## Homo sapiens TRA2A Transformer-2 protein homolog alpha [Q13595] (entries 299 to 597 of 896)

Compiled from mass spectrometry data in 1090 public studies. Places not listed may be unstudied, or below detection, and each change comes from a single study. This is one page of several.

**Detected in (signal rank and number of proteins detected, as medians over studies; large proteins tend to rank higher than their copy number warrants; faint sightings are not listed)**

- peripheral blood leukocytes: #1600 of 4100 (1 study)
- breast tumor: #1700 of 4600 (5 studies, 1400 to 2000)
- THP-1 cells (Homo sapiens with Semliki Forest virus): #1700 of 4900 (1 study)
- thoracic aorta: #2000 of 6800 (1 study)
- differentiated SH-SY5Y cells: #900 of 1300 (1 study)
- OE33 cells: #1700 of 4600 (2 studies, 1200 to 2100)
- NCI-H1975 cells: #1800 of 5500 (2 studies)
- low-grade serous ovarian cancer cells: #1400 of 3400 (1 study)
- A375R cells: #1900 of 5600 (1 study)
- iPSC-derived microglia: #2000 of 6500 (3 studies, 1000 to 3400)
- iPSC-derived macrophages: #1800 of 5300 (3 studies, 680 to 2100)
- HMEC-1 cells: #1400 of 3300 (1 study)
- WPMY-1 cells: #1400 of 3100 (1 study)
- KMS-34 cells: #1700 of 4700 (1 study)
- NCI-H2030 cells: #1900 of 5600 (2 studies, 1300 to 2400)
- BPH1 cells: #1000 of 1600 (1 study)
- C3A cells: #1500 of 3400 (1 study)
- gingiva: #950 of 1400 (1 study)
- low-density neutrophils: #1400 of 3200 (1 study)
- AML blasts: #1900 of 5800 (2 studies, 1600 to 2200)
- A549 cells (Homo sapiens with Human adenovirus C serotype 5): #1900 of 5600 (1 study)
- fibroblasts: #2100 of 6800 (5 studies, 1100 to 4700)
- naive B cells: #1500 of 3300 (2 studies, 1300 to 1600)
- CD8+ T cell clones: #1400 of 2800 (1 study)
- pericytes (Homo sapiens with Human immunodeficiency virus 1 with Severe acute respiratory syndrome coronavirus 2): #2000 of 6500 (1 study)
- JeKo-1 cells: #1900 of 5500 (1 study)
- HFFF-TERT fibroblasts (Homo sapiens with human cytomegalovirus): #1900 of 5800 (1 study)
- iPSC-derived midbrain progenitor cells: #2100 of 6700 (1 study)
- HPNE cells: #1800 of 4900 (1 study)
- peripheral blood mononuclear cells: #1900 of 5500 (4 studies, 1200 to 2800)
- circulating osteoprogenitor cells: #1400 of 2900 (1 study)
- NB1 cells: #2300 of 8300 (2 studies, 1200 to 3500)
- KARPAS-45 cells: #1500 of 3400 (1 study)
- C-33 A cells: #950 of 1400 (1 study)
- myospheres: #1300 of 2500 (1 study)
- HEL cells: #1900 of 5500 (1 study)
- AsPC-1 cells: #1600 of 4000 (3 studies, 1500 to 3600)
- brain microvascular endothelial cells: #1800 of 4900 (5 studies, 1000 to 2500)
- substantia nigra: #1900 of 5200 (1 study)
- A549 cells: #2100 of 6500 (24 studies, middle half 1400 to 2500)
- KGN cells: #1700 of 4200 (2 studies, 1400 to 2000)
- bile duct: #1800 of 4600 (1 study)
- oral squamous cell carcinoma: #1800 of 4600 (1 study)
- low-grade serous ovarian carcinoma cell lines: #2000 of 5500 (1 study)
- glioblastoma stem cells: #1400 of 2900 (2 studies, 860 to 2000)
- embryoid bodies: #2300 of 7200 (1 study)
- MCF10A cells: #2200 of 6800 (6 studies, 1600 to 2300)
- high-grade glioma: #1600 of 3500 (2 studies, 1100 to 2100)
- HPAF-II cells: #1700 of 3800 (2 studies)
- trigeminal ganglion: #1300 of 2300 (1 study)
- RERF-LC-KJ cells: #1500 of 3300 (1 study)
- left ventricle myocardium: #1400 of 2800 (1 study)
- olfactory neuroepithelial cells: #1500 of 2900 (1 study)
- iPSC-derived neural stem cells (Homo sapiens with Dengue virus): #1000 of 1500 (1 study)
- iPS cells: #1700 of 3800 (4 studies, 1500 to 2000)
- SW48 cells: #1600 of 3400 (1 study)
- WaGa cells (Homo sapiens with Merkel cell polyomavirus): #1800 of 4200 (1 study)
- T24 cells: #1800 of 4400 (4 studies, 830 to 1900)
- TIG-3 cells: #2200 of 6700 (1 study)
- cardiac fibroblasts: #1700 of 3900 (1 study)
- skeletal muscle myotubes: #1600 of 3600 (1 study)
- PL45 cells: #1400 of 2500 (1 study)
- HT-1080 cells: #2200 of 6600 (4 studies, 1300 to 4100)
- MDA-MB-415 cells: #1700 of 4000 (1 study)
- heart: #1800 of 4200 (3 studies, 1500 to 2400)
- MOLM-13 cells: #2100 of 5800 (3 studies, 590 to 2700)
- lung alveoli: #1100 of 1700 (1 study)
- articular chondrocytes: #2300 of 7200 (1 study)
- H4 cells: #2000 of 5100 (1 study)
- JSQ-3 cells: #1600 of 3300 (1 study)
- HFF-1 cells (Homo sapiens with Human betaherpesvirus 5): #2000 of 5100 (1 study)
- ERα-CALUX cells: #1900 of 4700 (1 study)
- microglia: #2400 of 7200 (1 study)
- pluripotent stem cell-derived neurons: #1800 of 4100 (1 study)
- SUP-T1 cells: #1500 of 2700 (2 studies, 1400 to 1500)
- Huh7 cells (Homo sapiens with Severe acute respiratory syndrome coronavirus 2): #2100 of 5900 (2 studies, 1600 to 2700)
- cardiac endothelial cells: #2600 of 8400 (1 study)
- SNU-387 cells: #2200 of 6300 (2 studies, 2100 to 2400)
- BT12 cells: #1400 of 2400 (1 study)
- fibroblasts (Homo sapiens with Human betaherpesvirus 5): #2300 of 6900 (1 study)
- keratinocytes: #1800 of 4200 (4 studies, 1200 to 2700)
- RPTEC/TERT1 cells: #1600 of 3300 (2 studies, 1600 to 1700)
- glioblastoma tumor: #1600 of 3100 (1 study)
- bone marrow mesenchymal stem cells: #2100 of 5500 (2 studies, 2000 to 2200)
- H1944 cells: #1500 of 2700 (1 study)
- SW480 cells: #2300 of 6700 (8 studies, middle half 1400 to 2600)
- U937 cells: #2100 of 5400 (6 studies, 1200 to 3700)
- Caco-2 cells: #1900 of 4500 (3 studies, 1500 to 2100)
- midbrain organoids: #1900 of 4400 (2 studies, 1200 to 2600)
- SUM159PT cells: #2100 of 5600 (5 studies, 740 to 4800)
- H1688 cells: #1300 of 2200 (1 study)
- OECM-1 cells: #2300 of 6700 (1 study)
- AC16 cells: #2300 of 6500 (2 studies, 2200 to 2400)
- brain endothelial cells: #2600 of 8500 (1 study)
- EOL-1 cells: #2200 of 5900 (1 study)
- LM3 cells: #2100 of 5300 (1 study)
- medulla oblongata: #1500 of 2900 (1 study)
- C-28/I2 cells: #1800 of 3800 (1 study)
- VM-Cub-1 cells: #1400 of 2400 (1 study)
- Ramos cells: #1900 of 4500 (5 studies, 970 to 3300)
- Huh1 cells: #2200 of 5900 (2 studies, 1900 to 2500)
- ECRF24 cells: #1700 of 3300 (1 study)
- LNCaP-abl cells: #1300 of 1900 (1 study)
- lung endothelial cells: #2700 of 8500 (1 study)
- anterior lens capsule: #2100 of 5500 (1 study)
- kidney endothelial cells: #2700 of 8500 (1 study)
- KURAMOCHI cells: #2100 of 5100 (1 study)
- 786-O cells: #1400 of 2200 (1 study)
- epithelium overlying fibroblastic foci: #1500 of 2500 (1 study)
- RPE1 cells: #1800 of 3800 (4 studies, 1100 to 2500)
- BT-20 cells: #2300 of 6000 (2 studies, 2000 to 2600)
- U2OS cells: #2200 of 5400 (17 studies, middle half 1800 to 3200)
- stem cell-derived cerebral organoids: #2200 of 5600 (1 study)
- ALL-SIL cells: #1700 of 3300 (1 study)
- RT-112 cells: #1500 of 2600 (2 studies, 1300 to 1700)
- retina: #1900 of 4100 (2 studies, 1300 to 2500)
- transplanted colon organoids: #2000 of 4700 (1 study)
- honeycomb cyst airway: #1800 of 3500 (1 study)
- endothelial colony forming cells: #2700 of 8300 (1 study)
- Purkinje cells: #1700 of 3400 (1 study)
- hepatic stellate cells: #2400 of 6400 (1 study)
- retinal pigment epithelium: #2500 of 7100 (1 study)
- induced neurons: #2500 of 6700 (4 studies, 740 to 3200)
- aortic endothelial cells: #2800 of 8600 (1 study)
- colorectal tumor: #2200 of 5100 (4 studies, 680 to 2800)
- carotid atherosclerotic plaque: #2000 of 4400 (1 study)
- perirhinal cortex: #2100 of 4900 (1 study)
- HUVEC: #2400 of 6500 (5 studies, 860 to 2900)
- colon goblet cells: #2500 of 6800 (1 study)
- mesenchymal stem cells: #2100 of 4800 (4 studies, 950 to 4300)
- glioblastoma primary cells: #1700 of 3200 (1 study)
- CD4+ CAR-T cells: #2200 of 5100 (1 study)
- HepAD38 cells: #2000 of 4400 (1 study)
- ACHN cells: #1800 of 3400 (1 study)
- regulatory T cells: #1700 of 3100 (1 study)
- LOUCY cells: #1900 of 3600 (1 study)
- ChiPS4 cells: #1900 of 3900 (1 study)
- BT40 cells: #2100 of 4600 (1 study)
- bone marrow mesenchymal progenitor cells: #1800 of 3500 (1 study)
- skull: #2000 of 4200 (2 studies, 820 to 3200)
- myoblasts (Homo sapiens with Zika virus): #1800 of 3300 (1 study)
- SUIT-2 cells: #1500 of 2500 (1 study)
- neuroblastoma cells: #1900 of 3800 (1 study)
- MOLT-16 cells: #1800 of 3400 (1 study)
- myoblasts: #1800 of 3400 (1 study)
- Hs 766T cells: #1600 of 2700 (1 study)
- lymphoma cell lines: #3000 of 9100 (1 study)
- dermal fibroblasts: #2400 of 5800 (6 studies, 1000 to 2900)
- liver endothelial cells: #2900 of 8400 (1 study)
- brain: #2400 of 5700 (2 studies, 1700 to 3000)
- triple-negative breast cancer cells: #1500 of 2300 (1 study)
- conventional CD4+ T cells: #1700 of 3000 (1 study)
- OCI-AML2 cells: #2300 of 5200 (2 studies, 1400 to 3200)
- skin: #2200 of 5000 (4 studies, 2100 to 3500)
- Capan-2 cells: #1500 of 2400 (3 studies, 1500 to 1900)
- H1975 cells: #1700 of 3000 (1 study)
- DKFZ-BT66 cells: #2400 of 5700 (1 study)
- PNT1A cells: #2300 of 5300 (1 study)
- Caco-2 cells (Homo sapiens with Severe acute respiratory syndrome coronavirus 2): #2200 of 5100 (4 studies, 1500 to 2900)
- SQ20B cells: #1800 of 3200 (1 study)
- neural stem cells: #2900 of 8400 (2 studies, 1500 to 4300)
- A549 cells (Homo sapiens with Influenza B virus): #2300 of 5300 (1 study)
- HPB-ALL cells: #1800 of 3200 (1 study)
- liver spheroids: #2500 of 5900 (1 study)
- olfactory mucosa: #1800 of 3300 (1 study)
- skin fibroblasts: #2100 of 4500 (4 studies, 670 to 2400)
- RS4;11 cells: #2400 of 5800 (1 study)
- BT-549 cells: #2700 of 7000 (3 studies, 1300 to 4100)
- SCC61 cells: #1800 of 3300 (1 study)
- lung tumor: #2200 of 4700 (3 studies, 1600 to 2800)
- ARPE-19 cells: #2600 of 6600 (2 studies, 1700 to 3500)
- A1847 cells: #2100 of 4400 (1 study)
- melanoma: #2500 of 6100 (2 studies, 800 to 4200)
- H226 cells: #1800 of 3100 (1 study)
- T47D cells: #2500 of 5900 (3 studies, 1400 to 3000)
- anus: #1600 of 2600 (1 study)
- C1R cells: #1500 of 2200 (1 study)
- blood outgrowth endothelial cells: #3000 of 8300 (1 study)
- Patu-T cells: #1700 of 2800 (1 study)
- breast: #2700 of 6600 (2 studies, 2400 to 2900)
- CD3+ T cells: #1800 of 3100 (1 study)
- P12-ICHIKAWA cells: #1900 of 3300 (1 study)
- iPSC-derived astrocytes (Homo sapiens with JC polyomavirus): #2900 of 7600 (1 study)
- organotypic epidermis: #2700 of 6700 (1 study)
- BT-474 cells: #2500 of 5800 (4 studies, 730 to 4000)
- SNU-423 cells: #2700 of 6600 (1 study)
- jejunal enterocytes: #2600 of 6200 (1 study)
- A549 cells (Homo sapiens with Severe acute respiratory syndrome coronavirus 2): #2300 of 4500 (3 studies, 1900 to 2300)
- blood neutrophils: #2100 of 4100 (5 studies, 1700 to 3200)
- intracellular in epithelial cells (Pseudomonas aeruginosa with Homo sapiens): #2200 of 4200 (1 study)
- dental pulp stem cells: #2200 of 4400 (1 study)
- NT2-D1 cells: #2300 of 4800 (1 study)
- MKL-1 cells (Homo sapiens with Merkel cell polyomavirus): #2100 of 3900 (1 study)
- GAMG cells: #2800 of 7000 (2 studies, 2300 to 3300)
- exocrine pancreas parenchyma: #1700 of 2500 (1 study)
- TEX cells: #2800 of 6800 (1 study)
- Ishikawa cells: #2500 of 5400 (2 studies, 2400 to 2500)
- MM6 cells: #2600 of 5900 (1 study)
- SKM-1 cells: #2600 of 6000 (1 study)
- A549-hACE2 cells: #2800 of 6700 (1 study)
- patient-derived tumoroids: #2800 of 6600 (1 study)
- white matter: #2500 of 5200 (2 studies, 2300 to 2600)
- SCC-25 cells: #2000 of 3300 (1 study)
- valve interstitial cells: #3000 of 7600 (1 study)
- SK-N-SH cells (Homo sapiens with Severe acute respiratory syndrome coronavirus 2): #2300 of 4600 (1 study)
- lung: #2500 of 5300 (6 studies, 1300 to 3700)
- kidney: #1900 of 3000 (3 studies, 1300 to 3900)
- placenta barrier model: #2900 of 7000 (1 study)
- CA1 region of hippocampus: #2500 of 5300 (1 study)
- hippocampus: #2500 of 5300 (1 study)
- A549-hACE2 cells (Homo sapiens with Severe acute respiratory syndrome coronavirus 2): #2800 of 6700 (1 study)
- alveolar type 2 epithelial cells: #1800 of 2600 (1 study)
- OVSAHO cells: #2500 of 5000 (1 study)
- KG-1a cells: #2700 of 6000 (1 study)
- iPSC-derived neural cells: #3200 of 8300 (1 study)
- placental villi: #2000 of 3200 (1 study)
- monocytes: #2200 of 3900 (1 study)
- Kasumi-1 cells: #2500 of 5200 (2 studies, 2500 to 2600)
- RD cells (Homo sapiens with Enterovirus A71): #1800 of 2600 (1 study)
- MDA-MB-468 cells: #2600 of 5600 (5 studies, 1800 to 3900)
- internal thoracic artery endothelial cells: #1900 of 3000 (1 study)
- GP2d cells: #2800 of 6200 (1 study)
- naive pluripotent stem cells: #2300 of 4300 (1 study)
- ML-2 cells: #2700 of 5800 (1 study)
- osteoblasts: #3000 of 7100 (1 study)
- SKOV3-IP1 cells: #2800 of 6300 (1 study)
- A-498 cells: #3100 of 7400 (1 study)
- Tig120 fibroblasts: #2100 of 3500 (1 study)
- AGS cells: #2600 of 5300 (3 studies, 1500 to 2600)
- iPSC-derived retinal pigment epithelium: #3100 of 7600 (1 study)
- Ewing sarcoma cells: #3100 of 7300 (1 study)
- UT-7 cells: #2800 of 5900 (1 study)
- urinary bladder: #2400 of 4600 (1 study)
- placental villi (Homo sapiens with Zika virus): #2000 of 3200 (1 study)
- ovarian tumor: #3100 of 7300 (3 studies, 2300 to 3400)
- OKF6/TERT1 cells: #2300 of 4100 (1 study)
- QH cells: #2200 of 3500 (1 study)
- BxPC-3 cells: #2100 of 3300 (3 studies, 1600 to 2100)
- pancreas: #2900 of 6200 (3 studies, 1200 to 3200)
- MFM223 and MDA-MB-231 cells: #3000 of 6900 (1 study)
- urothelial tumoroids: #2300 of 3800 (1 study)
- CCRF-CEM cells: #2200 of 3600 (1 study)
- 143B cells: #2500 of 4500 (1 study)
- cerebellum: #2200 of 3600 (2 studies, 2100 to 2300)
- hippocampal graft (Homo sapiens with Mus musculus): #3200 of 7600 (1 study)
- pancreatic tumor: #3300 of 8200 (2 studies, 2800 to 3900)
- SIG-M5 cells: #2800 of 5800 (1 study)
- MEL202 R625G-DEG cells: #3300 of 7900 (1 study)
- KG-1 cells: #2900 of 6000 (1 study)
- urothelial tumor cells: #2300 of 3700 (1 study)
- CaOV3 cells: #2600 of 5000 (1 study)
- SD-1 cells: #2800 of 5700 (1 study)
- A431/CCKBR cells: #2200 of 3500 (1 study)
- enteroids: #3000 of 6300 (1 study)
- H4 neuroglioma cells: #2200 of 3500 (1 study)
- PL-21 cells: #2800 of 5700 (1 study)
- colon: #2800 of 5600 (2 studies)
- SK-MEL-28 cells: #3100 of 7000 (2 studies, 2100 to 4100)
- left ventricle: #3100 of 6700 (2 studies, 2700 to 3500)
- NCI-H838 cells: #2100 of 3100 (1 study)
- PLB-985 cells: #2900 of 5900 (1 study)
- meibomian gland carcinoma cells: #2400 of 3800 (1 study)
- DKFZ-BT40 cells: #2900 of 5600 (1 study)
- ME-1 cells: #2900 of 5800 (1 study)
- metastatic pancreatic ductal adenocarcinoma tumor: #3200 of 7000 (1 study)
- MCF7 and T47D cells: #3300 of 7400 (1 study)
- cerebral cortex: #2400 of 3800 (2 studies, 220 to 4600)
- colon mucosa: #2200 of 3300 (1 study)
- iPSC-derived myoblasts: #3000 of 5700 (1 study)
- OCI-AML5 cells: #3000 of 5900 (1 study)
- AC16 cells (Homo sapiens with Severe acute respiratory syndrome coronavirus 2): #2600 of 4400 (1 study)
- HPAC cells: #2600 of 4300 (2 studies, 1600 to 3600)
- Mono-Mac-6 cells: #3100 of 6000 (1 study)
- B cells: #2600 of 4400 (2 studies, 1200 to 4000)
- tumor pericytes: #3000 of 5600 (1 study)
- SW1990 cells: #3300 of 7000 (1 study)
- NB4 cells: #3100 of 6000 (1 study)
- liver: #2800 of 4900 (9 studies, middle half 2400 to 3200)
- PeTa cells: #2400 of 3700 (1 study)
- entorhinal cortex: #2800 of 4800 (1 study)
- myocardium: #3100 of 6000 (1 study)
- coronary artery smooth muscle cells: #2400 of 3600 (2 studies, 2200 to 2600)
- OMM2.5 cells: #2300 of 3400 (1 study)
- craniopharyngioma: #2400 of 3600 (1 study)
- lymphoblastoid cells: #2400 of 3600 (2 studies, 1700 to 3200)
- SET-2 cells: #3100 of 5900 (1 study)
- primary hepatocytes: #3000 of 5400 (2 studies, 2800 to 3200)
- neutrophils: #2600 of 4000 (2 studies, 2000 to 3200)
- ovarian carcinoma: #2700 of 4400 (1 study)
- skeletal muscle: #2800 of 4700 (3 studies, 2600 to 2800)
- A549 cells (Homo sapiens with Simian adenovirus Y25 with Severe acute respiratory syndrome coronavirus 2): #3300 of 6400 (1 study)
- HBEC3-KT cells: #2800 of 4600 (1 study)
- cervical squamous cell carcinoma cells: #3300 of 6300 (1 study)
- colorectal cancer organoids: #3300 of 6300 (2 studies, 2300 to 4300)
- Burkitt lymphoma tumor: #2900 of 4900 (1 study)
- HEL92.1.7 cells: #3200 of 5800 (1 study)
- kidney tubular epithelial cells: #4000 of 9200 (1 study)
- HEK293A cells: #2800 of 4400 (1 study)
- foreskin fibroblasts: #3000 of 5100 (2 studies, 1700 to 4400)